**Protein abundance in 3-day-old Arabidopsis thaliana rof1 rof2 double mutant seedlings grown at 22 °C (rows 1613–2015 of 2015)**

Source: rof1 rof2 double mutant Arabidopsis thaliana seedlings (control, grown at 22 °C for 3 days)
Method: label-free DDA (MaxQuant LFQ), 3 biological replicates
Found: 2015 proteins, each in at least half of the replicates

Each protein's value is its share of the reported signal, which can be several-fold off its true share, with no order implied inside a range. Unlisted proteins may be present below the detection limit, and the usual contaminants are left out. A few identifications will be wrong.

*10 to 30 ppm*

| Gene name | Protein name |
| --- | --- |
| AAE13 | Malonate--CoA ligase |
| AAE5/AAE6 | Probable acyl-activating enzyme 5, peroxisomal |
| AAO1 | Indole-3-acetaldehyde oxidase |
| AARE | Acylamino-acid-releasing enzyme |
| AATP1 | ADP,ATP carrier protein 1, chloroplastic |
| ABCI8 | Iron-sulfur cluster assembly SufBD family protein ABCI8, chloroplastic |
| ACA8 | Calcium-transporting ATPase 8, plasma membrane-type |
| ACBP4 | Acyl-CoA-binding domain-containing protein 4 |
| ACO4 | 1-aminocyclopropane-1-carboxylate oxidase 4 |
| ADT2 | Arogenate dehydratase/prephenate dehydratase 2, chloroplastic |
| AGAL1 | Alpha-galactosidase 1 |
| AGD5 | ADP-ribosylation factor GTPase-activating protein AGD5 |
| AIG2LB | AIG2-like protein B |
| AIP1-2 | Actin-interacting protein 1-2 |
| AIR12 | Auxin-induced in root cultures protein 12 |
| AKHSDH2 | Bifunctional aspartokinase/homoserine dehydrogenase 2, chloroplastic |
| ALB3 | Inner membrane protein ALBINO3, chloroplastic |
| ALDH3I1 | Aldehyde dehydrogenase family 3 member I1, chloroplastic |
| ALY3 | THO complex subunit 4C |
| ALY4 | THO complex subunit 4D |
| AMPD | AMP deaminase |
| ANN4 | Annexin D4 |
| APXT | L-ascorbate peroxidase T, chloroplastic |
| ARL8A/ARL8B | ADP-ribosylation factor-like protein 8a |
| At1g01080 | At1g01080/T25K16_7 |
| At1g05350 | Ubiquitin-like modifier-activating enzyme 5 |
| At1g06690 | Uncharacterized oxidoreductase At1g06690, chloroplastic |
| At1g07990 | At1g07990/T6D22_5 |
| At1g11360 | AT1G11360 protein |
| At1g11930 | Pyridoxal phosphate homeostasis protein |
| At1g14210 | Ribonuclease T2 family protein |
| At1g16790 | At1g16790 |
| At1g18270 | Ketose-bisphosphate aldolase class-II family protein |
| At1g29660 | GDSL esterase/lipase At1g29660 |
| At1g31850/ERD3 | Probable methyltransferase PMT20 |
| At1g32220 | Uncharacterized protein At1g32220, chloroplastic |
| At1g36730 | Probable eukaryotic translation initiation factor 5-1 |
| At1g43190 | Polypyrimidine tract-binding protein homolog 3 |
| At1g56700 | At1g56700 |
| At1g64710 | Alcohol dehydrogenase-like 4 |
| At1g65270 | ER membrane protein complex subunit 10 |
| At1g65820 | Glutathione S-transferase 3, mitochondrial |
| At1g67680 | Signal recognition particle subunit SRP72 |
| At1g72100 | Late embryogenesis abundant domain-containing protein / LEA domain-containing protein |
| At1g75460 | ATP-dependent protease La (LON) domain protein |
| At1g77710 | Ubiquitin-fold modifier 1 |
| At1g78150 | AT1G78150 protein |
| At2g04690 | Uncharacterized protein At2g04690 |
| At2g17340 | Damage-control phosphatase At2g17340 |
| At2g19940 | Probable N-acetyl-gamma-glutamyl-phosphate reductase, chloroplastic |
| At2g20280 | Zinc finger CCCH domain-containing protein 21 |
| At2g20490 | H/ACA ribonucleoprotein complex subunit 3-like protein |
| At2g25280 | AmmeMemoRadiSam system protein B |
| At2g28430 | At2g28430/T1B3.5 |
| At2g34310 | Expressed protein |
| At2g36145 | Expressed protein |
| At2g37690 | phosphoribosylaminoimidazole carboxylase |
| At2g38710 | Uncharacterized protein At2g38710 |
| At2g43630 | Nucleusenvelope protein |
| At2g43770 | At2g43770 |
| At2g47710 | Adenine nucleotide alpha hydrolases-like superfamily protein |
| At3g02420 | AT3g02420/F16B3_5 |
| At3g05190 | Branched-chain-amino-acid aminotransferase-like protein 1 |
| At3g12260 | NADH dehydrogenase [ubiquinone] 1 alpha subcomplex subunit 6 |
| At3g14920 | Peptide-N4-(N-acetyl-beta-glucosaminyl)asparagine amidase A protein |
| At3g17940 | Aldose 1-epimerase |
| At3g18790 | AT3G18790 protein |
| At3g23300/At4g14360 | Probable methyltransferase PMT1 |
| At3g26460 | Major latex protein-like |
| At3g27180 | At3g27180 |
| At3g45770 | Enoyl-[acyl-carrier-protein] reductase, mitochondrial |
| At3g59040 | Pentatricopeptide repeat-containing protein At3g59040 |
| At3g63540 | Thylakoid lumenal 19 kDa protein, chloroplastic |
| At4g02360 | T14P8.17 |
| At4g11175 | Translation initiation factor IF-1, chloroplastic |
| At4g17560 | Large ribosomal subunit protein bL19cz |
| At4g20830 | Berberine bridge enzyme-like 19 |
| At4g25580 | At4g25580/M7J2_50 |
| At4g29690 | Alkaline-phosphatase-like family protein |
| At4g30620 | Nucleoid-associated protein At4g30620, chloroplastic |
| At4g31480 | Coatomer subunit beta-1 |
| At4g34730 | Probable ribosome-binding factor A, chloroplastic |
| At4g35850 | Pentatricopeptide repeat-containing protein At4g35850, mitochondrial |
| At4g37550 | Acetamidase/Formamidase family protein |
| At4g38370 | Phosphoglycerate mutase family protein |
| At4g39280 | Phenylalanine--tRNA ligase alpha subunit, cytoplasmic |
| At4g39860 | Hematological/neurological-like protein |
| At5g08650 | Translation factor GUF1 homolog, chloroplastic |
| At5g10160 | 3-hydroxyacyl-[acyl-carrier-protein] dehydratase |
| At5g10920 | Argininosuccinate lyase, chloroplastic |
| At5g11340 | Acyl-CoA N-acyltransferases (NAT) superfamily protein |
| At5g11680 | Classical AGP protein |
| At5g13560 | At5g13560 |
| At5g14590 | Isocitrate dehydrogenase [NADP], chloroplastic/mitochondrial |
| At5g16400 | Thioredoxin F2, chloroplastic |
| At5g18400 | Anamorsin homolog |
| At5g22810 | GDSL esterase/lipase At5g22810 |
| At5g42100 | Glucan endo-1,3-beta-glucosidase 10 |
| At5g42570 | Endoplasmic reticulum transmembrane protein |
| At5g45170 | At5g45170 |
| At5g46420 | 16S rRNA processing protein RimM family |
| At5g48480 | Uncharacterized protein At5g48480 |
| At5g61510 | Probable quinone oxidoreductase |
| AVPL1 | Pyrophosphate-energized membrane proton pump 2 |
| BCE2 | Lipoamide acyltransferase component of branched-chain alpha-keto acid dehydrogenase complex, mitochondrial |
| BFA1 | Glutamate NMDA receptor subunit epsilon-1, putative (DUF3598) |
| BGAL1 | Beta-galactosidase 1 |
| BGAL4 | Beta-galactosidase 4 |
| BLP3 | AT3g56130/F18O21_90 |
| BSK1 | Serine/threonine-protein kinase BSK1 |
| BSK5 | Serine/threonine-protein kinase BSK5 |
| C7A10.760 | Uncharacterized protein AT4g36600 |
| CAND1 | Cullin-associated NEDD8-dissociated protein 1 |
| CAO | Signal recognition particle 43 kDa protein, chloroplastic |
| CAT1 | Catalase-1 |
| CB5-A | Cytochrome b5 isoform A |
| CCR1 | Cinnamoyl-CoA reductase 1 |
| CDA1 | Cytidine deaminase 1 |
| CFIS2 | Pre-mRNA cleavage factor Im 25 kDa subunit 2 |
| CHLG | Chlorophyll synthase, chloroplastic |
| CINV1 | Alkaline/neutral invertase CINV1 |
| CLPP3 | ATP-dependent Clp protease proteolytic subunit 3, chloroplastic |
| CML20 | Probable calcium-binding protein CML20 |
| COQ9 | Ubiquinone biosynthesis protein |
| CP31B | RNA-binding protein CP31B, chloroplastic |
| CPFTSY | Cell division protein FtsY homolog, chloroplastic |
| CPK3 | Calcium-dependent protein kinase 3 |
| CPN60B3 | Chaperonin 60 subunit beta 3, chloroplastic |
| CRR6 | Protein CHLORORESPIRATORY REDUCTION 6, chloroplastic |
| CRTISO | Prolycopene isomerase, chloroplastic |
| CSN1 | COP9 signalosome complex subunit 1 |
| CSN4 | COP9 signalosome complex subunit 4 |
| CUL1 | Cullin-1 |
| CUTA | Protein CutA, chloroplastic |
| CYCLASE2 | Cyclase-like protein 2 |
| CYP83B1 | Cytochrome P450 83B1 |
| CYP97A3 | Protein LUTEIN DEFICIENT 5, chloroplastic |
| CYP98A3 | Cytochrome P450 98A3 |
| DAAT | D-amino-acid transaminase, chloroplastic |
| DAP1 | AT5g60160/f15l12_20 |
| DEGP1 | Protease Do-like 1, chloroplastic |
| DEK4 | DEK domain-containing chromatin-associated protein 4 |
| DELTA-OAT | Ornithine aminotransferase, mitochondrial |
| DIT1 | Dicarboxylate transporter 1, chloroplastic |
| DNAJ | At2g20560/T13C7.15 |
| DRG1/DRG2 | Developmentally-regulated G-protein 1 |
| DRP1C | Phragmoplastin DRP1C |
| DRP2A | Dynamin-2A |
| DRP3A | Dynamin-related protein 3A |
| DRT100 | DNA damage-repair/toleration protein DRT100 |
| E1-BETA-2/PDH-E1 BETA | Pyruvate dehydrogenase E1 component subunit beta-3, chloroplastic |
| ECH2 | Enoyl-CoA hydratase 2, peroxisomal |
| EIF(ISO)4G2 | Eukaryotic translation initiation factor isoform 4G-2 |
| EMB1796 | Pentatricopeptide repeat-containing protein At3g49240, mitochondrial |
| emb2742 | CTP synthase |
| ENGB-2 | AT5g11480/F15N18_70 |
| ENODL14 | Early nodulin-like protein 14 |
| ENODL15 | Early nodulin-like protein 15 |
| ERD10 | Dehydrin ERD10 |
| ESP | N-(sulfonatooxy)alkenimidothioic acid sulfate-lyase (epithionitrile-forming) |
| F13G24.260 | Furry |
| F17A17.15 | Putative RNA-binding protein |
| F24G16.250 | Nucleic acid-binding, OB-fold-like protein |
| F24M12.180 | Uncharacterized protein F24M12.180 |
| F9D12.8 | F9D12.8 protein |
| FAHD1/FAHD2 | Oxaloacetate tautomerase FAHD1, mitochondrial |
| FER4 | Ferritin-4, chloroplastic |
| FKBP16-3 | Peptidyl-prolyl cis-trans isomerase FKBP16-3, chloroplastic |
| FKBP65 | Peptidyl-prolyl cis-trans isomerase FKBP65 |
| FLN2 | Fructokinase-like 2, chloroplastic |
| FRO1 | NADH dehydrogenase [ubiquinone] iron-sulfur protein 4, mitochondrial |
| FTSH11 | ATP-dependent zinc metalloprotease FTSH 11, chloroplastic/mitochondrial |
| FZL | Probable transmembrane GTPase FZO-like, chloroplastic |
| G6PD1 | Glucose-6-phosphate 1-dehydrogenase 1, chloroplastic |
| GASA1 | Gibberellin-regulated protein 1 |
| GER2/GER1 | Putative GDP-L-fucose synthase 2 |
| GET3A | ATPase GET3A |
| GET3B | ATPase GET3B |
| GGP1 | Gamma-glutamyl peptidase 1 |
| GLXI-LIKE | At2g32090/F22D22.16 |
| GRXC1 | Glutaredoxin-C1 |
| GSH2 | Glutathione synthetase, chloroplastic |
| GSTU7 | Glutathione S-transferase U7 |
| HCF164 | Thioredoxin-like protein HCF164, chloroplastic |
| HDT1 | Histone deacetylase HDT1 |
| HEXO1 | Beta-hexosaminidase 1 |
| HEXO3 | Beta-hexosaminidase 3 |
| HINT | HISTIDINE TRIAD NUCLEOTIDE-BINDING 2 |
| HIR1 | Hypersensitive-induced response protein 1 |
| HIR3 | Hypersensitive-induced response protein 3 |
| HISN1A | ATP phosphoribosyltransferase 1, chloroplastic |
| HISN1B | ATP phosphoribosyltransferase 2, chloroplastic |
| HIT4 | Protein HEAT INTOLERANT 4 |
| HLB1 | Protein HLB1 |
| HMGS | Hydroxymethylglutaryl-CoA synthase |
| HRU1 | Adenine nucleotide alpha hydrolases-like superfamily protein |
| HSD5 | 11-beta-hydroxysteroid dehydrogenase-like 5 |
| HSP17.4A | 17.4 kDa class I heat shock protein |
| IDH6 | Isocitrate dehydrogenase [NAD] catalytic subunit 6, mitochondrial |
| IF3-2 | Translation initiation factor IF3-2, chloroplastic |
| IGPS | Indole-3-glycerol phosphate synthase, chloroplastic |
| IMPA4 | Importin subunit alpha-4 |
| IQD32 | Protein IQ-DOMAIN 32 |
| ISS1 | Aromatic aminotransferase ISS1 |
| ISU1 | Iron-sulfur cluster assembly protein 1 |
| IVD | Isovaleryl-CoA dehydrogenase, mitochondrial |
| K19E20.8 | Uncharacterized protein At5g48960; K19E20.8 |
| KIN14A | Kinesin-like protein KIN-14A |
| LACS4 | Long chain acyl-CoA synthetase 4 |
| LACS9 | Long chain acyl-CoA synthetase 9, chloroplastic |
| LHCA2 | Photosystem I chlorophyll a/b-binding protein 2, chloroplastic |
| LPA3 | Protein LPA3 |
| LPAT2 | 1-acyl-sn-glycerol-3-phosphate acyltransferase 2 |
| LSM3B | Sm-like protein LSM3B |
| LSM6B/LSM6A | Sm-like protein LSM36B |
| M3E9.200 | Uncharacterized protein AT4g26370 |
| MBG8.21 | AT5g54940/MBG8_21 |
| MCCB | Methylcrotonoyl-CoA carboxylase beta chain, mitochondrial |
| MDAR4 | Monodehydroascorbate reductase 4, peroxisomal |
| MEE23/At1g30760 | Monolignol oxidoreductase AtBBE-like 15 |
| MES6 | Putative methylesterase 6 |
| MIC10 | MICOS complex subunit MIC10 |
| MJC20.26 | Prostaglandin E synthase 2 |
| MLP3.11 | MLP3.11 protein |
| MOS11 | Protein MODIFIER OF SNC1 11 |
| MPC4 | Mitochondrial pyruvate carrier 4 |
| MQJ2.6 | Cinnamoyl-CoA reductase-like protein |
| MRO11.7 | GPI-anchored adhesin-like protein |
| MSJ1.9 | 2-nitropropane dioxygenase-like protein |
| MUD21.12 | Ribosomal protein L25/Gln-tRNA synthetase, anti-codon-binding domain-containing protein |
| MUK11.15 | Nuclear transport factor 2 (NTF2) family protein |
| MURE | UDP-N-acetylmuramoyl-L-alanyl-D-glutamate--2,6-diaminopimelate ligase MurE homolog, chloroplastic |
| MVD1 | Diphosphomevalonate decarboxylase MVD1, peroxisomal |
| NAGLU | Alpha-N-acetylglucosaminidase |
| NCL | Sodium/calcium exchanger NCL |
| NDC1 | Alternative NAD(P)H-ubiquinone oxidoreductase C1, chloroplastic/mitochondrial |
| NFS2 | Cysteine desulfurase 1, chloroplastic |
| NIA1 | Nitrate reductase [NADH] 1 |
| NOT1 | Transcription regulator |
| OEP24B | Outer envelope pore protein 24B, chloroplastic |
| OEP37 | Outer envelope pore protein 37, chloroplastic |
| OPR1/OPR2 | 12-oxophytodienoate reductase 1 |
| OST1A | Dolichyl-diphosphooligosaccharide--protein glycosyltransferase subunit 1A |
| OTU2 | OVARIAN TUMOR DOMAIN-containing deubiquitinating enzyme 2 |
| OTU5 | OVARIAN TUMOR DOMAIN-containing deubiquitinating enzyme 5 |
| OVA5 | Lysine--tRNA ligase, chloroplastic/mitochondrial |
| OXR5 | TLD-domain containing nucleolar protein |
| PAP1 | Probable plastid-lipid-associated protein 1, chloroplastic |
| PAT | Bifunctional aspartate aminotransferase and glutamate/aspartate-prephenate aminotransferase |
| PDIL1-6 | Protein disulfide isomerase-like 1-6 |
| PDS5A | Sister chromatid cohesion protein PDS5 homolog A |
| PDX12 | Pyridoxal 5'-phosphate synthase-like subunit PDX1.2 |
| PER21 | Peroxidase 21 |
| PER27 | Peroxidase 27 |
| PER39 | Peroxidase 39 |
| PER7 | Peroxidase 7 |
| PER73 | Peroxidase 73 |
| PGL3 | 6-phosphogluconolactonase 3, chloroplastic |
| PHOT1 | Phototropin-1 |
| PMI1 | Protein PLASTID MOVEMENT IMPAIRED 1 |
| PMRT15 | Protein arginine N-methyltransferase 1.5 |
| PP2A3/PP2A4 | Serine/threonine-protein phosphatase PP2A-3 catalytic subunit |
| PPC3-1.2 | Probable protein phosphatase 2C 20 |
| PPD6 | PsbP domain-containing protein 6, chloroplastic |
| PPL1 | PsbP-like protein 1, chloroplastic |
| PRF3/PRF5 | Profilin-3 |
| PRS1/PRS2 | Ribose-phosphate pyrophosphokinase 1, chloroplastic |
| PSA3 | Photosystem I assembly factor PSA3, chloroplastic |
| PTAC2 | Pentatricopeptide repeat-containing protein At1g74850, chloroplastic |
| PTAC5 | Protein disulfide isomerase pTAC5, chloroplastic |
| PTEN2A | Phosphatidylinositol 3,4,5-trisphosphate 3-phosphatase and protein-tyrosine-phosphatase PTEN2A |
| PUR2 | Phosphoribosylamine--glycine ligase, chloroplastic |
| PUX5 | Plant UBX domain-containing protein 5 |
| PV42A | SNF1-related protein kinase regulatory subunit gamma-like PV42a |
| PVA11 | Vesicle-associated protein 1-1 |
| PVA12 | Vesicle-associated protein 1-2 |
| PXM16 | Insulin-degrading enzyme-like 1, peroxisomal |
| RABA2C/RABA2B/RABA2D | Ras-related protein RABA2c |
| RABB1B | Ras-related protein RABB1b |
| RABD1 | Ras-related protein RABD1 |
| RABG3A | Ras-related protein RABG3a |
| RBD1 | RNA-binding (RRM/RBD/RNP motifs) family protein |
| RBG3 | Glycine-rich RNA-binding protein 3, mitochondrial |
| RBP47C'/RBP47C | Polyadenylate-binding protein RBP47C' |
| RCCR | Red chlorophyll catabolite reductase, chloroplastic |
| RER4 | Protein RETICULATA-RELATED 4, chloroplastic |
| RH39 | DEAD-box ATP-dependent RNA helicase 39 |
| RH53 | DEAD-box ATP-dependent RNA helicase 53, mitochondrial |
| RHIP1 | RGS1-HXK1-interacting protein 1 |
| RICE1 | Protein RISC-INTERACTING CLEARING 3'-5' EXORIBONUCLEASE 1 |
| RNC1 | Ribonuclease III domain-containing protein RNC1, chloroplastic |
| RPL10AB | Large ribosomal subunit protein uL1y |
| RPL13 | Large ribosomal subunit protein uL13c |
| RPL19B | Large ribosomal subunit protein eL19z |
| RPL19C | Large ribosomal subunit protein eL19y |
| RPL9D | Large ribosomal subunit protein uL6x |
| RPN13 | 26S proteasome regulatory subunit RPN13 |
| RPN3B | 26S proteasome non-ATPase regulatory subunit 3 homolog B |
| rpoC1 | DNA-directed RNA polymerase subunit beta' |
| rps18 | Small ribosomal subunit protein bS18c |
| SAMC1 | S-adenosylmethionine carrier 1, chloroplastic/mitochondrial |
| SBE2.2 | 1,4-alpha-glucan-branching enzyme 2-2, chloroplastic/amyloplastic |
| SCPL20 | Serine carboxypeptidase-like 20 |
| SCPL34 | Serine carboxypeptidase-like 34 |
| SDP | Nucleic acid-binding, OB-fold-like protein |
| SDP6 | Glycerol-3-phosphate dehydrogenase SDP6, mitochondrial |
| SG1 | protein SLOW GREEN 1, chloroplastic |
| SGT1B | Protein SGT1 homolog B |
| SLY1 | SEC1 family transport protein SLY1 |
| SNF4 | Sucrose nonfermenting 4-like protein |
| SOT16 | Cytosolic sulfotransferase 16 |
| SPP | Stromal processing peptidase, chloroplastic |
| SPP2 | Probable sucrose-phosphatase 2 |
| SRK2G/SRK2H | Serine/threonine-protein kinase SRK2G |
| SRRP1 | AT3g23700/MYM9_3 |
| SS1 | Starch synthase 1, chloroplastic/amyloplastic |
| SSL12 | Protein STRICTOSIDINE SYNTHASE-LIKE 12 |
| SSL8 | Protein STRICTOSIDINE SYNTHASE-LIKE 8 |
| STP1 | Sugar transport protein 1 |
| STR18 | Thiosulfate sulfurtransferase 18 |
| STR4A | Rhodanese-like domain-containing protein 4A, chloroplastic |
| SWIB3 | SWIB/MDM2 domain superfamily protein |
| SWIB6 | Expressed protein |
| SYP132 | Syntaxin-132 |
| SYP32 | Syntaxin-32 |
| T21B14.10 | GTPase Der |
| T26J12.6 | T26J12.6 protein |
| T5J17.130 | DnaJ-like protein |
| TGD2 | Protein TRIGALACTOSYLDIACYLGLYCEROL 2, chloroplastic |
| THIC | Phosphomethylpyrimidine synthase, chloroplastic |
| TIC100 | Protein TIC 100 |
| TIC55 | Protein TIC 55, chloroplastic |
| TIM13 | Mitochondrial import inner membrane translocase subunit TIM13 |
| TIM17-2 | Mitochondrial import inner membrane translocase subunit TIM17-2 |
| TIM23-2 | Mitochondrial import inner membrane translocase subunit TIM23-2 |
| TLL1 | Triacylglycerol lipase-like 1 |
| TMK4 | Receptor-like kinase TMK4 |
| TMN11 | Transmembrane 9 superfamily member 11 |
| TMN12 | Transmembrane 9 superfamily member 12 |
| TPT | Triose phosphate/phosphate translocator TPT, chloroplastic |
| TRN1 | Transportin-1 |
| TRX2 | Thioredoxin H2 |
| TUBB7 | Tubulin beta-7 chain |
| U2AF35A/U2AF35B | Splicing factor U2af small subunit A |
| UAH | Ureidoglycolate hydrolase |
| UFD1 |  |
| UGGT | UDP-glucose:glycoprotein glucosyltransferase |
| UGT74E2/UGT74E1 | UDP-glycosyltransferase 74E2 |
| UGT75D1 | UDP-glycosyltransferase 75D1 |
| UGT85A1 | UDP-glycosyltransferase 85A1 |
| UGT89C1 | Flavonol 7-O-rhamnosyltransferase |
| VEP1 | 3-oxo-Delta(4,5)-steroid 5-beta-reductase |
| VLN4 | Villin-4 |
| VTE1 | Tocopherol cyclase, chloroplastic |
| VTE4 | Tocopherol O-methyltransferase, chloroplastic |
| XPO1 | Protein EXPORTIN 1A |
| XTH7 | Probable xyloglucan endotransglucosylase/hydrolase protein 7 |
| ycf4 | Photosystem I assembly protein Ycf4 |

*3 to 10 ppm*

| Symbol | Protein name |
| --- | --- |
| AAO4 | Aldehyde oxidase 4 |
| At1g21080 | At1g21080/T22I11_9 |
| At1g30070 | Calcyclin-binding protein |
| At1g55890 | Small ribosomal subunit protein mS78 (rPPR3a) |
| At1g61730 | Probable transcription factor At1g61730 |
| At2g26340 | Expressed protein |
| At2g44760 | Dihydroorotate dehydrogenase (DUF3598) |
| At4g36390 | CDK5RAP1-like protein |
| At5g01210 | AT5g01210/F7J8_190 |
| At5g11900 | Translation machinery-associated protein 22 |
| BAM1 | Beta-amylase 1, chloroplastic |
| DRP1E | Phragmoplastin DRP1E |
| G6PD5/G6PD6 | Glucose-6-phosphate 1-dehydrogenase 5, cytoplasmic |
| GSTL2 | Glutathione S-transferase L2, chloroplastic |
| GSTU5 | Glutathione S-transferase U5 |
| HSP15.7 | 15.7 kDa heat shock protein, peroxisomal |
| HSP70-14 | Heat shock 70 kDa protein 14 |
| JMJ30 | Lysine-specific demethylase JMJ30 |
| LHCB3 | Chlorophyll a-b binding protein 3, chloroplastic |
| LKHA4 | Leucine aminopeptidase |
| MIF21.11 | indole-3-glycerol-phosphate synthase |
| MOR1 | Protein MOR1 |
| MUL3.12 | L-dopachrome isomerase |
| MWD9.13 | At5g22340 |
| NEET | CDGSH iron-sulfur domain-containing protein NEET |
| NOT11 | CCR4-NOT transcription complex subunit 11 |
| PAT1 | Anthranilate phosphoribosyltransferase, chloroplastic |
| PIRL9 | Plant intracellular Ras-group-related LRR protein 9 |
| PMEI12 | Pectinesterase inhibitor 12 |
| PRL1 | Protein pleiotropic regulatory locus 1 |
| PURA1 | Transcription factor Pur-alpha 1 |
| RAB28 | Late embryogenesis abundant protein 31 |
| RGP3 | UDP-arabinopyranose mutase 3 |
| RPT2 | Root phototropism protein 2 |
| SDR1 | (+)-neomenthol dehydrogenase |
| SS3 | Starch synthase 3, chloroplastic/amyloplastic |
| STN7 | Serine/threonine-protein kinase STN7, chloroplastic |
| SYT5 | Synaptotagmin-5 |
| T22E16.90 | glucan endo-1,3-beta-D-glucosidase |
| TPC1 | Two pore calcium channel protein 1 |
| UGE3 | Bifunctional UDP-glucose 4-epimerase and UDP-xylose 4-epimerase 3 |
| UGT74B1 | UDP-glycosyltransferase 74B1 |
| UGT75B1 | UDP-glycosyltransferase 75B1 |
| UPL2 | E3 ubiquitin-protein ligase UPL2 |
| XTH24 | Xyloglucan endotransglucosylase/hydrolase protein 24 |